**Protein abundance in untreated human HEK293 cells [1-211 of 2957]**

HEK293 is a human embryonic kidney-derived cell line that is widely used for protein expression and cell biology. Here untreated cells grown in low-glucose DMEM were lysed, digested with trypsin and analysed by label-free LC-MS/MS. They served as the control for a study of the protease asparagine endopeptidase (AEP, legumain).

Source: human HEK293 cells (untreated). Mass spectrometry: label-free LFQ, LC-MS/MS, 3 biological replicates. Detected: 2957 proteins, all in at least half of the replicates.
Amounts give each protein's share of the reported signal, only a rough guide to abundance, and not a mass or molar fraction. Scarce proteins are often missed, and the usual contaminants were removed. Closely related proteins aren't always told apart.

1. ACTG1 – Actin, cytoplasmic 2 [P63261] — 1.5%
2. EEF1A1/EEF1A1P5 – Elongation factor 1-alpha 1 [P68104] — 1.4%
3. HSP90AB1 – Heat shock protein HSP 90-beta [P08238] — 1.3%
4. HSPA8 – Heat shock cognate 71 kDa protein [P11142] — 1.2%
5. GAPDH – Glyceraldehyde-3-phosphate dehydrogenase [P04406] — 1.1%
6. TUBA1B – Tubulin alpha-1B chain [P68363] — 1%
7. HSPA1B/HSPA1A – Heat shock 70 kDa protein 1B [P0DMV9] — 0.91%
8. LDHA – L-lactate dehydrogenase A chain [P00338] — 0.82%
9. TUBB4B – Tubulin beta-4B chain [P68371] — 0.75%
10. LDHB – L-lactate dehydrogenase B chain [P07195] — 0.73%
11. ENO1 – Alpha-enolase [P06733] — 0.71%
12. H2AC20/H2AC18 – Histone H2A type 2-C [Q16777] — 0.7%
13. NME2 – Nucleoside diphosphate kinase B [P22392] — 0.64%
14. HNRNPA2B1 – Heterogeneous nuclear ribonucleoproteins A2/B1 [P22626] — 0.62%
15. TUBB – Tubulin beta chain [P07437] — 0.62%
16. HNRNPA1/HNRNPA1L2 – Heterogeneous nuclear ribonucleoprotein A1 [P09651] — 0.61%
17. PPIA – Peptidyl-prolyl cis-trans isomerase A [P62937] — 0.61%
18. EIF4A1 – Eukaryotic initiation factor 4A-I [P60842] — 0.58%
19. ACTC1/ACTG2/ACTA2/… – Actin, alpha cardiac muscle 1 [P68032] — 0.55%
20. CSE1L – Exportin-2 [P55060] — 0.54%
21. HSPD1 – 60 kDa heat shock protein, mitochondrial [P10809] — 0.52%
22. H1-2 – Histone H1.2 [P16403] — 0.51%
23. YWHAE – 14-3-3 protein epsilon [P62258] — 0.51%
24. EEF2 – Elongation factor 2 [P13639] — 0.5%
25. HNRNPU – Heterogeneous nuclear ribonucleoprotein U [Q00839] — 0.5%
26. HSP90AA1 – Heat shock protein HSP 90-alpha [P07900] — 0.48%
27. GSTP1 – Glutathione S-transferase P [P09211] — 0.46%
28. CKB – Creatine kinase B-type [P12277] — 0.46%
29. H2BC14/H2BC15/H2BC9/… – Histone H2B type 1-M [Q99879] — 0.45%
30. PKM – Pyruvate kinase PKM [P14618] — 0.43%
31. RPS27A/UBC – Ubiquitin-ribosomal protein eS31 fusion protein [P62979] — 0.42%
32. ALDOA – Fructose-bisphosphate aldolase A [P04075] — 0.4%
33. CFL1 – Cofilin-1 [P23528] — 0.37%
34. TPI1 – Triosephosphate isomerase [P60174] — 0.36%
35. NPM1 – Nucleophosmin [P06748] — 0.35%
36. PGK1 – Phosphoglycerate kinase 1 [P00558] — 0.35%
37. EEF1G – Elongation factor 1-gamma [P26641] — 0.34%
38. PFN1 – Profilin-1 [P07737] — 0.33%
39. RPSA – Small ribosomal subunit protein uS2 [P08865] — 0.32%
40. RAN – GTP-binding nuclear protein Ran [P62826] — 0.32%
41. NCL – Nucleolin [P19338] — 0.31%
42. HNRNPK – Heterogeneous nuclear ribonucleoprotein K [P61978] — 0.3%
43. HNRNPA3 – Heterogeneous nuclear ribonucleoprotein A3 [P51991] — 0.29%
44. SET/SETSIP – Protein SET [Q01105] — 0.28%
45. DDX17 – Probable ATP-dependent RNA helicase DDX17 [Q92841] — 0.27%
46. YWHAZ – 14-3-3 protein zeta/delta [P63104] — 0.27%
47. TUBB2A – Tubulin beta-2A chain [Q13885] — 0.27%
48. PA2G4 – Proliferation-associated protein 2G4 [Q9UQ80] — 0.26%
49. PGAM1 – Phosphoglycerate mutase 1 [P18669] — 0.26%
50. MDH2 – Malate dehydrogenase, mitochondrial [P40926] — 0.26%
51. PRDX1 – Peroxiredoxin-1 [Q06830] — 0.26%
52. RPL4 – Large ribosomal subunit protein uL4 [P36578] — 0.25%
53. PARP1 – Poly [ADP-ribose] polymerase 1 [P09874] — 0.24%
54. FASN – Fatty acid synthase [P49327] — 0.24%
55. PCBP2 – Poly(rC)-binding protein 2 [Q15366] — 0.23%
56. H4C1 – Histone H4 [P62805] — 0.22%
57. SFPQ – Splicing factor, proline- and glutamine-rich [P23246] — 0.22%
58. PSMD11 – 26S proteasome non-ATPase regulatory subunit 11 [O00231] — 0.22%
59. C1QBP – Complement component 1 Q subcomponent-binding protein, mitochondrial [Q07021] — 0.22%
60. RPS2 – Small ribosomal subunit protein uS5 [P15880] — 0.22%
61. HNRNPM – Heterogeneous nuclear ribonucleoprotein M [P52272] — 0.22%
62. RACK1 – Small ribosomal subunit protein RACK1 [P63244] — 0.21%
63. RPL7A – Large ribosomal subunit protein eL8 [P62424] — 0.21%
64. CCT3 – T-complex protein 1 subunit gamma [P49368] — 0.21%
65. PAICS – Bifunctional phosphoribosylaminoimidazole carboxylase/phosphoribosylaminoimidazole succinocarboxamide synthetase [P22234] — 0.21%
66. HMGB1/HMGB1P1 – High mobility group protein B1 [P09429] — 0.21%
67. HSPA5 – Endoplasmic reticulum chaperone BiP [P11021] — 0.2%
68. TKT – Transketolase [P29401] — 0.2%
69. CANX – Calnexin [P27824] — 0.2%
70. HSDL2 – Hydroxysteroid dehydrogenase-like protein 2 [Q6YN16] — 0.2%
71. VDAC2 – Non-selective voltage-gated ion channel VDAC2 [P45880] — 0.2%
72. RPL23A – Large ribosomal subunit protein uL23 [P62750] — 0.2%
73. HNRNPH1 – Heterogeneous nuclear ribonucleoprotein H [P31943] — 0.2%
74. RPL7 – Large ribosomal subunit protein uL30 [P18124] — 0.19%
75. YWHAQ – 14-3-3 protein theta [P27348] — 0.19%
76. RPL6 – Large ribosomal subunit protein eL6 [Q02878] — 0.19%
77. HSP90AB2P – Putative heat shock protein HSP 90-beta 2 [Q58FF8] — 0.19%
78. COPB1 – Coatomer subunit beta [P53618] — 0.19%
79. PTBP1 – Polypyrimidine tract-binding protein 1 [P26599] — 0.19%
80. CCT2 – T-complex protein 1 subunit beta [P78371] — 0.19%
81. RPS3A – Small ribosomal subunit protein eS1 [P61247] — 0.18%
82. VDAC1 – Non-selective voltage-gated ion channel VDAC1 [P21796] — 0.18%
83. RPLP1 – Large ribosomal subunit protein P1 [P05386] — 0.18%
84. SLC25A5 – ADP/ATP translocase 2 [P05141] — 0.18%
85. RPL14 – Large ribosomal subunit protein eL14 [P50914] — 0.18%
86. HNRNPD – Heterogeneous nuclear ribonucleoprotein D0 [Q14103] — 0.18%
87. RPL21 – Large ribosomal subunit protein eL21 [P46778] — 0.18%
88. RPL29 – Large ribosomal subunit protein eL29 [P47914] — 0.18%
89. RPS8 – Small ribosomal subunit protein eS8 [P62241] — 0.18%
90. RPS25 – Small ribosomal subunit protein eS25 [P62851] — 0.18%
91. RPL22 – Large ribosomal subunit protein eL22 [P35268] — 0.18%
92. PPA1 – Inorganic pyrophosphatase [Q15181] — 0.17%
93. RPS3 – Small ribosomal subunit protein uS3 [P23396] — 0.17%
94. RPS11 – Small ribosomal subunit protein uS17 [P62280] — 0.17%
95. PHB2 – Prohibitin-2 [Q99623] — 0.17%
96. PLS3 – Plastin-3 [P13797] — 0.16%
97. CCT4 – T-complex protein 1 subunit delta [P50991] — 0.16%
98. RPS18 – Small ribosomal subunit protein uS13 [P62269] — 0.16%
99. RPLP0 – Large ribosomal subunit protein uL10 [P05388] — 0.16%
100. CCT8 – T-complex protein 1 subunit theta [P50990] — 0.16%
101. AHCY – Adenosylhomocysteinase [P23526] — 0.16%
102. NACA – Nascent polypeptide-associated complex subunit alpha [Q13765] — 0.16%
103. GPI – Glucose-6-phosphate isomerase [P06744] — 0.16%
104. MIF – Macrophage migration inhibitory factor [P14174] — 0.16%
105. KPNB1 – Importin subunit beta-1 [Q14974] — 0.16%
106. FUS – RNA-binding protein FUS [P35637] — 0.16%
107. RPS20 – Small ribosomal subunit protein uS10 [P60866] — 0.16%
108. RPL10A – Large ribosomal subunit protein uL1 [P62906] — 0.16%
109. HSPA9 – Stress-70 protein, mitochondrial [P38646] — 0.16%
110. RPS4X – Small ribosomal subunit protein eS4, X isoform [P62701] — 0.15%
111. TCP1 – T-complex protein 1 subunit alpha [P17987] — 0.15%
112. EEF1D – Elongation factor 1-delta [P29692] — 0.15%
113. VIM – Vimentin [P08670] — 0.15%
114. RPS16 – Small ribosomal subunit protein uS9 [P62249] — 0.15%
115. ATP5F1B – ATP synthase F(1) complex subunit beta, mitochondrial [P06576] — 0.15%
116. UBA1 – Ubiquitin-like modifier-activating enzyme 1 [P22314] — 0.15%
117. DHX9 – ATP-dependent RNA helicase A [Q08211] — 0.15%
118. MATR3 – Matrin-3 [P43243] — 0.15%
119. PCBP1 – Poly(rC)-binding protein 1 [Q15365] — 0.14%
120. RPL12 – Large ribosomal subunit protein uL11 [P30050] — 0.14%
121. RPS7 – Small ribosomal subunit protein eS7 [P62081] — 0.14%
122. EIF5A/EIF5AL1 – Eukaryotic translation initiation factor 5A-1 [P63241] — 0.14%
123. RPL11 – Large ribosomal subunit protein uL5 [P62913] — 0.14%
124. SYNCRIP – Heterogeneous nuclear ribonucleoprotein Q [O60506] — 0.14%
125. CA2 – Carbonic anhydrase 2 [P00918] — 0.14%
126. PARK7 – Parkinson disease protein 7 [Q99497] — 0.14%
127. XRCC6 – X-ray repair cross-complementing protein 6 [P12956] — 0.14%
128. NONO – Non-POU domain-containing octamer-binding protein [Q15233] — 0.14%
129. SNRPA – U1 small nuclear ribonucleoprotein A [P09012] — 0.14%
130. TRIM28 – Transcription intermediary factor 1-beta [Q13263] — 0.14%
131. RPS23 – Small ribosomal subunit protein uS12 [P62266] — 0.14%
132. RPL35 – Large ribosomal subunit protein uL29 [P42766] — 0.14%
133. HSP90B1 – Endoplasmin [P14625] — 0.14%
134. EEF1B2 – Elongation factor 1-beta [P24534] — 0.14%
135. STIP1 – Stress-induced-phosphoprotein 1 [P31948] — 0.14%
136. TBCA – Tubulin-specific chaperone A [O75347] — 0.14%
137. HIP1R – Huntingtin-interacting protein 1-related protein [O75146] — 0.13%
138. RPS10 – Small ribosomal subunit protein eS10 [P46783] — 0.13%
139. RPL18 – Large ribosomal subunit protein eL18 [Q07020] — 0.13%
140. RPL13 – Large ribosomal subunit protein eL13 [P26373] — 0.13%
141. TUFM – Elongation factor Tu, mitochondrial [P49411] — 0.13%
142. SNRPD1 – Small nuclear ribonucleoprotein Sm D1 [P62314] — 0.13%
143. CLTC – Clathrin heavy chain 1 [Q00610] — 0.13%
144. BTF3 – Transcription factor BTF3 [P20290] — 0.13%
145. RPL27 – Large ribosomal subunit protein eL27 [P61353] — 0.13%
146. RPL17 – Large ribosomal subunit protein uL22 [P18621] — 0.13%
147. RPS9 – Small ribosomal subunit protein uS4 [P46781] — 0.13%
148. CACYBP – Calcyclin-binding protein [Q9HB71] — 0.13%
149. PABPC1 – Polyadenylate-binding protein 1 [P11940] — 0.13%
150. RPL13A – Large ribosomal subunit protein uL13 [P40429] — 0.12%
151. CCT5 – T-complex protein 1 subunit epsilon [P48643] — 0.12%
152. PHGDH – D-3-phosphoglycerate dehydrogenase [O43175] — 0.12%
153. FKBP4 – Peptidyl-prolyl cis-trans isomerase FKBP4 [Q02790] — 0.12%
154. PTGES3 – Prostaglandin E synthase 3 [Q15185] — 0.12%
155. GOT2 – Aspartate aminotransferase, mitochondrial [P00505] — 0.12%
156. PRDX6 – Peroxiredoxin-6 [P30041] — 0.12%
157. XRCC5 – X-ray repair cross-complementing protein 5 [P13010] — 0.12%
158. VCP – Transitional endoplasmic reticulum ATPase [P55072] — 0.12%
159. RPS13 – Small ribosomal subunit protein uS15 [P62277] — 0.12%
160. MDH1 – Malate dehydrogenase, cytoplasmic [P40925] — 0.12%
161. PRDX2 – Peroxiredoxin-2 [P32119] — 0.12%
162. RPL27A – Large ribosomal subunit protein uL15 [P46776] — 0.12%
163. RPL8 – Large ribosomal subunit protein uL2 [P62917] — 0.12%
164. RPS14 – Small ribosomal subunit protein uS11 [P62263] — 0.12%
165. YBX1 – Y-box-binding protein 1 [P67809] — 0.12%
166. DDX39B – Spliceosome RNA helicase DDX39B [Q13838] — 0.12%
167. RPL5 – Large ribosomal subunit protein uL18 [P46777] — 0.12%
168. RPL23 – Large ribosomal subunit protein uL14 [P62829] — 0.12%
169. ARHGDIA – Rho GDP-dissociation inhibitor 1 [P52565] — 0.12%
170. RBBP4 – Histone-binding protein RBBP4 [Q09028] — 0.12%
171. VDAC3 – Non-selective voltage-gated ion channel VDAC3 [Q9Y277] — 0.12%
172. ARF1 – ADP-ribosylation factor 1 [P84077] — 0.12%
173. ACAD9 – Complex I assembly factor ACAD9, mitochondrial [Q9H845] — 0.12%
174. GANAB – Neutral alpha-glucosidase AB [Q14697] — 0.12%
175. RPL31 – Large ribosomal subunit protein eL31 [P62899] — 0.11%
176. H3C15 – Histone H3.2 [Q71DI3] — 0.11%
177. HNRNPC – Heterogeneous nuclear ribonucleoproteins C1/C2 [P07910] — 0.11%
178. RANBP1 – Ran-specific GTPase-activating protein [P43487] — 0.11%
179. RPS6 – Small ribosomal subunit protein eS6 [P62753] — 0.11%
180. DDX5 – Probable ATP-dependent RNA helicase DDX5 [P17844] — 0.11%
181. EIF4H – Eukaryotic translation initiation factor 4H [Q15056] — 0.11%
182. RPS17 – Small ribosomal subunit protein eS17 [P08708] — 0.11%
183. RPS5 – Small ribosomal subunit protein uS7 [P46782] — 0.11%
184. HNRNPAB – Heterogeneous nuclear ribonucleoprotein A/B [Q99729] — 0.11%
185. CCT6A – T-complex protein 1 subunit zeta [P40227] — 0.11%
186. SLC25A3 – Solute carrier family 25 member 3 [Q00325] — 0.11%
187. PHB1 – Prohibitin 1 [P35232] — 0.11%
188. PRDX3 – Thioredoxin-dependent peroxide reductase, mitochondrial [P30048] — 0.11%
189. CCT7 – T-complex protein 1 subunit eta [Q99832] — 0.11%
190. IPO5 – Importin-5 [O00410] — 0.11%
191. RPS15A – Small ribosomal subunit protein uS8 [P62244] — 0.1%
192. ALDOC – Fructose-bisphosphate aldolase C [P09972] — 0.1%
193. AK2 – Adenylate kinase 2, mitochondrial [P54819] — 0.1%
194. UBE2K – Ubiquitin-conjugating enzyme E2 K [P61086] — 0.1%
195. RAB6A – Ras-related protein Rab-6A [P20340] — 0.1%
196. CS – Citrate synthase, mitochondrial [O75390] — 0.1%
197. PDIA3 – Protein disulfide-isomerase A3 [P30101] — 0.1%
198. RPL3 – Large ribosomal subunit protein uL3 [P39023] — 0.1%
199. RAB1B/RAB1C – Ras-related protein Rab-1B [Q9H0U4] — 0.1%
200. YWHAG – 14-3-3 protein gamma [P61981] — 0.099%
201. ST13/ST13P4/ST13P5 – Hsc70-interacting protein [P50502] — 0.099%
202. SNRPD3 – Small nuclear ribonucleoprotein Sm D3 [P62318] — 0.099%
203. RPL24 – Large ribosomal subunit protein eL24 [P83731] — 0.098%
204. SLC25A11 – Mitochondrial 2-oxoglutarate/malate carrier protein [Q02978] — 0.097%
205. SRSF3 – Serine/arginine-rich splicing factor 3 [P84103] — 0.097%
206. RPL30 – Large ribosomal subunit protein eL30 [P62888] — 0.096%
207. RPS19 – Small ribosomal subunit protein eS19 [P39019] — 0.096%
208. DDX3X – ATP-dependent RNA helicase DDX3X [O00571] — 0.095%
209. PDIA6 – Protein disulfide-isomerase A6 [Q15084] — 0.095%
210. ELAVL1 – ELAV-like protein 1 [Q15717] — 0.095%
211. ATP5F1A – ATP synthase F(1) complex subunit alpha, mitochondrial [P25705] — 0.094%

The most abundant proteins are what a proliferating cultured cell line usually shows: actin, tubulins, translation elongation factors, HSP70 and HSP90 chaperones, glycolytic enzymes such as GAPDH, LDHA, ENO1 and PKM, and hnRNPs and histones. Creatine kinase B ranks high, in line with the neuronal-like features often reported for HEK293.